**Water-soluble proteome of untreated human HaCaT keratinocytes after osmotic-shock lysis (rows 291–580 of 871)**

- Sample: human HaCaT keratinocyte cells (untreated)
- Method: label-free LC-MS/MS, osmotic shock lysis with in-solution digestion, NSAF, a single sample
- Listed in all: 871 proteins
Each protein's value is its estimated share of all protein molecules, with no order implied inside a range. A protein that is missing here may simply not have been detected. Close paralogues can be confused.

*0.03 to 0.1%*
- Far upstream element-binding protein 2 (A0A087WTP3_HUMAN) (A0A087WTP3)
- L-lactate dehydrogenase (A0A087WUM2_HUMAN) (A0A087WUM2)
- Junctional adhesion molecule 1 (A0A087WY82_HUMAN) (A0A087WY82)
- Peptidase A1 domain-containing protein (A0A1B0GU03_HUMAN) (A0A1B0GU03)
- Alpha-actinin-1 (A0A7I2V4Y4_HUMAN) (ACTN1)
- Actin-like protein 3 (B4DXW1_HUMAN) (ACTR3)
- Neuroblast differentiation-associated protein AHNAK (AHNAK)
- Activator of 90 kDa heat shock protein ATPase homolog 1 (Fragment) (G3V438_HUMAN) (AHSA1)
- Adenylate kinase isoenzyme 1 (AK1)
- Adenylate kinase 4, mitochondrial (AK4)
- Aldehyde dehydrogenase 1 family, member A3, isoform CRA_b (H0Y2X5_HUMAN) (ALDH1A3)
- Aldehyde dehydrogenase, dimeric NADP-preferring (Fragment) (C9JMC5_HUMAN) (ALDH3A1)
- Acidic leucine-rich nuclear phosphoprotein 32 family member A (H0YN26_HUMAN) (ANP32A)
- Acidic leucine-rich nuclear phosphoprotein 32 family member B (ANP32B)
- Annexin A11 (ANXA11)
- Annexin (D6RA82_HUMAN) (ANXA3)
- Annexin (B4E1S2_HUMAN) (ANXA4)
- Annexin (A0A075B765_HUMAN) (ANXA8)
- Annexin (B4DTF2_HUMAN) (ANXA8L1)
- ADP-ribosylation factor 3 (ARF3)
- Actin-related protein 2/3 complex subunit 3 (ARPC3)
- Actin-related protein 2/3 complex subunit 4 (ARPC4)
- Bifunctional purine biosynthesis protein ATIC (ATIC)
- Sodium/potassium-transporting ATPase subunit alpha-1 (ATP1A1)
- Sodium/potassium-transporting ATPase subunit alpha-3 (A0A0A0MT26_HUMAN) (ATP1A3)
- ATP synthase F(1) complex subunit gamma, mitochondrial (ATP5F1C)
- ATP synthase subunit d, mitochondrial (F5H608_HUMAN) (ATP5PD)
- SUMO-conjugating enzyme UBC9 (B0QYN7_HUMAN) (B0QYN7)
- Barrier-to-autointegration factor (BANF1)
- B-cell receptor-associated protein (A0A2R8Y5M6_HUMAN) (BCAP31)
- BH3-interacting domain death agonist (BID)
- Transcription factor BTF3 (A0A7I2V3T6_HUMAN) (BTF3)
- Complement component 1 Q subcomponent-binding protein, mitochondrial (C1QBP)
- Calumenin (CALU)
- Adenylyl cyclase-associated protein 1 (CAP1)
- Macrophage-capping protein (CAPG)
- F-actin-capping protein subunit alpha-1 (CAPZA1)
- Caveolae-associated protein 3 (CAVIN3)
- Carbonyl reductase [NADPH] 1 (CBR1)
- Carbonyl reductase [NADPH] 3 (CBR3)
- Chromobox protein homolog 3 (CBX3)
- T-complex protein 1 subunit beta (CCT2)
- T-complex protein 1 subunit gamma (B4DUR8_HUMAN) (CCT3)
- CCT-epsilon (B7ZAR1_HUMAN) (CCT5)
- T-complex protein 1 subunit theta (CCT8)
- CD44 antigen (Fragment) (H0Y2P0_HUMAN) (CD44)
- Cell division control protein 42 homolog (A0A590UJK8_HUMAN) (CDC42)
- Charged multivesicular body protein 4b (CHMP4B)
- Creatine kinase (F8WCN3_HUMAN) (CKMT1A)
- Creatine kinase (Fragment) (C9J6W7_HUMAN) (CKMT1B)
- Chloride channel, nucleotide sensitive 1A (E9PJF4_HUMAN) (CLNS1A)
- UMP-CMP kinase (CMPK1)
- Protein canopy homolog 2 (Fragment) (F8VXJ7_HUMAN) (CNPY2)
- Cytochrome c oxidase subunit 5B, mitochondrial (COX5B)
- Copine-3 (Fragment) (A0A087WYQ3_HUMAN) (CPNE3)
- Citrate synthase (A0A0C4DGI3_HUMAN) (CS)
- Cystatin-B (A0A1W2PS52_HUMAN) (CSTB)
- Catenin (Cadherin-associated protein), alpha 1, 102kDa, isoform CRA_a (G3XAM7_HUMAN) (CTNNA1)
- Catenin delta-1 (A0A669KB05_HUMAN) (CTNND1)
- Cathepsin D (A0A1B0GV23_HUMAN) (CTSD)
- Src substrate cortactin (CTTN)
- Cytochrome c (Fragment) (C9JFR7_HUMAN) (CYCS)
- Aspartate--tRNA ligase, cytoplasmic (Fragment) (H7BZ35_HUMAN) (DARS1)
- DAZ-associated protein 1 (K7EK33_HUMAN) (DAZAP1)
- RNA helicase (Fragment) (A0A087X059_HUMAN) (DDX27)
- ATP-dependent RNA helicase DDX39A (Fragment) (K7EQN7_HUMAN) (DDX39A)
- DEAD box protein 5 (A0A0G2JLI4_HUMAN) (DDX5)
- 2,4-dienoyl-CoA reductase [(3E)-enoyl-CoA-producing], mitochondrial (Fragment) (E5RFV2_HUMAN) (DECR1)
- Dipeptidyl peptidase 3 (Fragment) (E9PQ14_HUMAN) (DPP3)
- Elongation factor 1-delta (A0A087X1X7_HUMAN) (EEF1D)
- Eukaryotic translation initiation factor 2 subunit 1 (EIF2S1)
- Eukaryotic translation initiation factor 3 subunit F (H0YDT6_HUMAN) (EIF3F)
- Eukaryotic translation initiation factor 3 subunit J (EIF3J)
- RNA helicase (I3L3H2_HUMAN) (EIF4A3)
- Eukaryotic translation initiation factor 4B (E7EX17_HUMAN) (EIF4B)
- ELAV-like protein 1 (ELAVL1)
- Endoplasmic reticulum resident protein 29 (F8VY02_HUMAN) (ERP29)
- RNA-binding protein EWS (A0A0D9SFL3_HUMAN) (EWSR1)
- ARP2 actin-related protein 2 homolog (Yeast), isoform CRA_d (F5H6T1_HUMAN) (F5H6T1)
- Filamin-A (FLNA)
- Filamin-B (A0A804HK76_HUMAN) (FLNB)
- Far upstream element-binding protein 1 (E9PEB5_HUMAN) (FUBP1)
- RNA-binding protein FUS (H3BPE7_HUMAN) (FUS)
- Glucose-6-phosphate 1-dehydrogenase (G6PD)
- Neutral alpha-glucosidase AB (F5H6X6_HUMAN) (GANAB)
- Rab GDP dissociation inhibitor beta (GDI2)
- Glial fibrillary acidic protein (A0A1X7SBR3_HUMAN) (GFAP)
- Gamma-glutamylcyclotransferase (GGCT)
- Glutamate dehydrogenase (A0A804HJD7_HUMAN) (GLUD1)
- Glucose-6-phosphate isomerase (A0A2U3TZU2_HUMAN) (GPI)
- Histone H1.10 (H1-10)
- Histone H1t (H1-6)
- Serpin B10 (Fragment) (H7BYS2_HUMAN) (H7BYS2)
- Adenosine 5'-monophosphoramidase HINT1 (HINT1)
- HLA class I histocompatibility antigen, A alpha chain (HLA-A)
- High mobility group protein HMG-I/HMG-Y (HMGA1)
- High mobility group nucleosome-binding domain-containing protein 3 (A0A087WZE9_HUMAN) (HMGN3)
- Heterogeneous nuclear ribonucleoprotein C-like 3 (HNRNPCL3)
- Heterogeneous nuclear ribonucleoprotein D-like (A0A087WUK2_HUMAN) (HNRNPDL)
- Heterogeneous nuclear ribonucleoprotein F (HNRNPF)
- Heterogeneous nuclear ribonucleoprotein H2 (HNRNPH2)
- Heterogeneous nuclear ribonucleoprotein L (Fragment) (A0A3B3ITJ4_HUMAN) (HNRNPL)
- Heterogeneous nuclear ribonucleoprotein R (B4DT28_HUMAN) (HNRNPR)
- Hypoxanthine-guanine phosphoribosyltransferase (HPRT1)
- Isocitrate dehydrogenase [NADP] cytoplasmic (IDH1)
- Isocitrate dehydrogenase (IDH3A)
- Interleukin-18 (IL18)
- Interleukin enhancer-binding factor 2 (B4DY09_HUMAN) (ILF2)
- Lysine--tRNA ligase (KARS1)
- BTB/POZ domain-containing protein KCTD12 (KCTD12)
- KH domain-containing, RNA-binding, signal transduction-associated protein 1 (KHDRBS1)
- Importin subunit alpha (A0A7I2V351_HUMAN) (KPNA2)
- Importin subunit beta-1 (Fragment) (J3QR48_HUMAN) (KPNB1)
- Keratin, type II cytoskeletal 1 (KRT1)
- Keratin, type I cytoskeletal 15 (A8MT21_HUMAN) (KRT15)
- Keratin, type I cytoskeletal 23 (Fragment) (J3QR55_HUMAN) (KRT23)
- Keratin, type II cytoskeletal 3 (KRT3)
- Keratin, type II cytoskeletal 73 (Fragment) (H0YIC5_HUMAN) (KRT73)
- Keratin, type II cytoskeletal 78 (KRT78)
- Ladinin-1 (E9PDI4_HUMAN) (LAD1)
- Plastin-2 (LCP1)
- L-lactate dehydrogenase A-like 6B (LDHAL6B)
- L-lactate dehydrogenase (F5H155_HUMAN) (LDHC)
- Galectin-1 (LGALS1)
- LIM domain and actin-binding protein 1 (F8VQE1_HUMAN) (LIMA1)
- Protein limb expression 1 homolog (LIX1)
- Lamin-B1 (E9PBF6_HUMAN) (LMNB1)
- Lamin-B2 (LMNB2)
- Malate dehydrogenase (A0A5K1VW95_HUMAN) (MDH1)
- LRP chaperone MESD (MESD)
- Large ribosomal subunit protein bL12m (MRPL12)
- Ribosome-recycling factor, mitochondrial (MRRF)
- mRNA turnover protein 4 homolog (MRTO4)
- C-1-tetrahydrofolate synthase, cytoplasmic (F5H2F4_HUMAN) (MTHFD1)
- Nucleosome assembly protein 1-like 1 (B7Z9C2_HUMAN) (NAP1L1)
- Nucleosome assembly protein 1-like 4 (Fragment) (C9J1B1_HUMAN) (NAP1L4)
- Asparagine--tRNA ligase, cytoplasmic (NARS1)
- Nuclear autoantigenic sperm protein (Fragment) (E9PRH9_HUMAN) (NASP)
- Non-POU domain-containing octamer-binding protein (A0A7I2V464_HUMAN) (NONO)
- NSFL1 cofactor p47 (NSFL1C)
- Nuclear migration protein nudC (NUDC)
- Cleavage and polyadenylation specificity factor subunit 5 (NUDT21)
- Ubiquitinyl hydrolase 1 (F5GYJ8_HUMAN) (OTUB1)
- Protein disulfide-isomerase (A0A7P0T8C0_HUMAN) (P4HB)
- Polyadenylate-binding protein 2 (PABPN1)
- Platelet-activating factor acetylhydrolase IB subunit alpha1 (Fragment) (M0R389_HUMAN) (PAFAH1B3)
- Multifunctional protein ADE2 (Fragment) (E9PBS1_HUMAN) (PAICS)
- Parkinson disease protein 7 (K7ELW0_HUMAN) (PARK7)
- Proliferating cell nuclear antigen (PCNA)
- 28 kDa heat- and acid-stable phosphoprotein (PDAP1)
- Programmed cell death protein 4 (PDCD4)
- Protein disulfide-isomerase A4 (PDIA4)
- Protein disulfide-isomerase A6 (PDIA6)
- Prefoldin subunit 2 (PFDN2)
- Prefoldin subunit 5 (A0A0D9SFR8_HUMAN) (PFDN5)
- Prefoldin subunit 6 (PFDN6)
- Phosphoglycerate mutase 2 (PGAM2)
- Phosphogluconate dehydrogenase (NADP(+)-dependent, decarboxylating) (Fragment) (K7EM49_HUMAN) (PGD)
- Phosphoglycerate kinase 2 (PGK2)
- 6-phosphogluconolactonase (Fragment) (M0R1L2_HUMAN) (PGLS)
- Membrane-associated progesterone receptor component 1 (PGRMC1)
- Prohibitin (F5GY37_HUMAN) (PHB2)
- D-3-phosphoglycerate dehydrogenase (A0A286YF22_HUMAN) (PHGDH)
- Pirin (PIR)
- Pyruvate kinase PKLR (PKLR)
- Plakophilin-1 (PKP1)
- Perilipin-3 (Fragment) (K7ERZ3_HUMAN) (PLIN3)
- Proteolipid protein 2 (PLP2)
- Plastin-1 (PLS1)
- Thioredoxin-dependent peroxide reductase, mitochondrial (PRDX3)
- Peroxiredoxin-like 2A (PRXL2A)
- Phosphoserine aminotransferase (PSAT1)
- Proteasome subunit alpha type-1 (F5GX11_HUMAN) (PSMA1)
- Proteasome subunit alpha type (A0A024RA52_HUMAN) (PSMA2)
- Proteasome subunit alpha type-5 (PSMA5)
- Proteasome subunit alpha type (G3V295_HUMAN) (PSMA6)
- Proteasome subunit alpha type-7 (Fragment) (H0Y586_HUMAN) (PSMA7)
- Proteasome (Prosome, macropain) subunit, alpha type, 8, isoform CRA_b (A0A087WYS6_HUMAN) (PSMA8)
- Proteasome subunit beta type-1 (PSMB1)
- Proteasome subunit beta type-2 (PSMB2)
- Proteasome subunit beta (A0A087X2I4_HUMAN) (PSMB6)
- Proteasome activator complex subunit 2 (A0A087X1Z3_HUMAN) (PSME2)
- Polypyrimidine tract-binding protein 1 (A0A0U1RRM4_HUMAN) (PTBP1)
- Prostaglandin E synthase (PTGES)
- Prostaglandin E synthase 3 (A0A087WYT3_HUMAN) (PTGES3)
- Alpha-1,4 glucan phosphorylase (E9PK47_HUMAN) (PYGL)
- Ras-related protein Rab-10 (RAB10)
- Ras-related protein Rab-11A (H3BSC1_HUMAN) (RAB11A)
- Ras-related protein Rab-13 (RAB13)
- Ras-related protein Rab-14 (RAB14)
- Ras-related protein Rab-7a (A0A6Q8PG52_HUMAN) (RAB7A)
- Guanine nucleotide-binding protein subunit beta-2-like 1 (D6R909_HUMAN) (RACK1)
- RNA-binding protein Raly (Fragment) (Q5QPL9_HUMAN) (RALY)
- Ran-specific GTPase-activating protein (Fragment) (C9JGV6_HUMAN) (RANBP1)
- RNA-binding protein 8A (RBM8A)
- RNA-binding motif protein, X chromosome (Fragment) (H0Y6E7_HUMAN) (RBMX)
- Radixin (A0A2R8Y5S7_HUMAN) (RDX)
- Rho-related GTP-binding protein RhoQ (RHOQ)
- Ribonuclease inhibitor (Fragment) (H0YCR7_HUMAN) (RNH1)
- Ribosomal protein L19 (A0A7I2YQG2_HUMAN) (RPL19)
- 60S ribosomal protein L21 (G3V1B3_HUMAN) (RPL21)
- 60S ribosomal protein L28 (H0YKD8_HUMAN) (RPL28)
- 60S ribosomal protein L3 (G5E9G0_HUMAN) (RPL3)
- 60S ribosomal protein L31 (B7Z4C8_HUMAN) (RPL31)
- 60S ribosomal protein L32 (Fragment) (D3YTB1_HUMAN) (RPL32)
- 60S ribosomal protein L4 (H3BM89_HUMAN) (RPL4)
- 60S ribosomal protein L8 (Fragment) (E9PKZ0_HUMAN) (RPL8)
- 40S ribosomal protein S15 (K7EJ78_HUMAN) (RPS15)
- 40S ribosomal protein S2 (E9PQD7_HUMAN) (RPS2)
- Small ribosomal subunit protein eS26 (RPS26)
- Ubiquitin-ribosomal protein eS31 fusion protein (RPS27A)
- 40S ribosomal protein S7 (Fragment) (A0A2R8Y623_HUMAN) (RPS7)
- Septin-9 (Fragment) (K7EJ51_HUMAN) (SEPTIN9)
- SERPINE1 mRNA-binding protein 1 (SERBP1)
- Leukocyte elastase inhibitor (SERPINB1)
- Serpin B13 (A0A0A0MQW3_HUMAN) (SERPINB13)
- Serpin B6 (A0A024QZX5_HUMAN) (SERPINB6)
- Serpin H1 (Fragment) (E9PIG2_HUMAN) (SERPINH1)
- Small glutamine-rich tetratricopeptide repeat-containing protein alpha (A0A7I2V2U2_HUMAN) (SGTA)
- Serine hydroxymethyltransferase, mitochondrial (SHMT2)
- Phosphate carrier protein, mitochondrial (F8VVM2_HUMAN) (SLC25A3)
- 4F2 cell-surface antigen heavy chain (A0A7P0T9F7_HUMAN) (SLC3A2)
- Large neutral amino acids transporter small subunit 1 (SLC7A5)
- U1 small nuclear ribonucleoprotein 70 kDa (SNRNP70)
- U1 small nuclear ribonucleoprotein A (Fragment) (M0QXK2_HUMAN) (SNRPA)
- Small nuclear ribonucleoprotein Sm D2 (SNRPD2)
- Small nuclear ribonucleoprotein Sm D3 (SNRPD3)
- Ribonucloprotein (A0A3B3IUA2_HUMAN) (SNU13)
- Serine/arginine-rich-splicing factor 6 (A0A590UJK4_HUMAN) (SRSF6)
- Serine/arginine-rich-splicing factor 7 (A0A0B4J1Z1_HUMAN) (SRSF7)
- Double-stranded RNA-binding protein Staufen homolog 1 (STAU1)
- Activated RNA polymerase II transcriptional coactivator p15 (SUB1)
- Heterogeneous nuclear ribonucleoprotein Q (A0A7I2V2F2_HUMAN) (SYNCRIP)
- Tumor-associated calcium signal transducer 2 (TACSTD2)
- TATA-binding protein-associated factor 2N (A0A075B7D9_HUMAN) (TAF15)
- Tax1-binding protein 3 (TAX1BP3)
- Testin (Fragment) (F8W7T0_HUMAN) (TES)
- Transketolase (E9PFF2_HUMAN) (TKT)
- Lamina-associated polypeptide 2, isoforms beta/gamma (G5E972_HUMAN) (TMPO)
- Mitochondrial import receptor subunit TOM34 (TOMM34)
- Tumor protein D54 (A0A087WYR3_HUMAN) (TPD52L2)
- Tropomyosin alpha-1 chain (B7Z596_HUMAN) (TPM1)
- Transformer-2 protein homolog beta (Fragment) (H7BXF3_HUMAN) (TRA2B)
- Transcription intermediary factor 1-beta (TRIM28)
- E3 ubiquitin-protein ligase TRIM4 (Fragment) (H7C0Q6_HUMAN) (TRIM4)
- Tetratricopeptide repeat protein 1 (A0A804HIB8_HUMAN) (TTC1)
- Tubulin alpha chain (A0A7P0T945_HUMAN) (TUBA8)
- Elongation factor Tu, mitochondrial (TUFM)
- Thioredoxin-like protein 1 (Fragment) (K7ER96_HUMAN) (TXNL1)
- Splicing factor U2AF 35 kDa subunit (U2AF1)
- Ubiquitin-like modifier-activating enzyme 1 (UBA1)
- Ubiquitin A-52 residue ribosomal protein fusion product 1 (Fragment) (M0R2S1_HUMAN) (UBA52)
- Polyubiquitin-B (B4DV12_HUMAN) (UBB)
- Ubiquitin-conjugating enzyme E2 N (F8VQQ8_HUMAN) (UBE2N)
- Ubiquilin-1 (UBQLN1)
- Ubiquilin-2 (UBQLN2)
- Cytochrome b-c1 complex subunit 2, mitochondrial (H3BRG4_HUMAN) (UQCRC2)
- Vasodilator-stimulated phosphoprotein (Fragment) (K7EQD0_HUMAN) (VASP)
- 15S Mg(2+)-ATPase p97 subunit (A0A7I2V540_HUMAN) (VCP)
- Non-selective voltage-gated ion channel VDAC1 (VDAC1)
- Outer mitochondrial membrane protein porin 2 (Fragment) (A0A0A0MR02_HUMAN) (VDAC2)
- Tryptophan--tRNA ligase, cytoplasmic (WARS1)
- X-ray repair cross-complementing protein 5 (XRCC5)
- ATP-dependent DNA helicase 2 subunit 1 (B1AHC9_HUMAN) (XRCC6)
- Y-box-binding protein 1 (Fragment) (H0Y449_HUMAN) (YBX1)
- Y-box-binding protein 3 (YBX3)

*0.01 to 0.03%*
- Aldo-keto reductase family 1 member A1 (AKR1A1)
- Apoptosis inhibitor 5 (API5)
- BolA-like protein 2 (A0A087WZT3_HUMAN) (BOLA2-SMG1P6)
- Calpain-1 catalytic subunit (Fragment) (E9PIA9_HUMAN) (CAPN1)
- Cytoskeleton-associated protein 4 (CKAP4)
- Cysteine and glycine-rich protein 1 (Fragment) (E9PND2_HUMAN) (CSRP1)
- Dihydrolipoyllysine-residue succinyltransferase component of 2-oxoglutarate dehydrogenase complex, mitochondrial (DLST)
- EF-hand domain-containing protein D2 (EFHD2)
- Eukaryotic translation initiation factor 2 subunit 2 (EIF2S2)
- 3-hydroxyisobutyrate dehydrogenase, mitochondrial (HIBADH)
- Hydroxymethylglutaryl-CoA synthase, cytoplasmic (HMGCS1)
- Heterogeneous nuclear ribonucleoprotein H (E9PCY7_HUMAN) (HNRNPH1)
- Keratin, type I cytoskeletal 10 (A0A1B0GVI3_HUMAN) (KRT10)
- Acyl-protein thioesterase 1 (A0A087X1K9_HUMAN) (LYPLA1)
- Mitogen-activated protein kinase 1 (MAPK1)
- Plakophilin-3 (PKP3)
- Ras-related protein Rab-39A (RAB39A)
- Ras-related protein Rab-9B (RAB9B)
- Septin-7 (Fragment) (A0A0U1RRM2_HUMAN) (SEPTIN7)
- Serine/arginine-rich-splicing factor 4 (Fragment) (A0A0D9SEM4_HUMAN) (SRSF4)
- Serine/arginine-rich-splicing factor 9 (Fragment) (H0YIB4_HUMAN) (SRSF9)
- Tropomodulin-3 (TMOD3)
- Cytochrome b-c1 complex subunit 1, mitochondrial (UQCRC1)
- Vesicle-associated membrane protein-associated protein A (VAPA)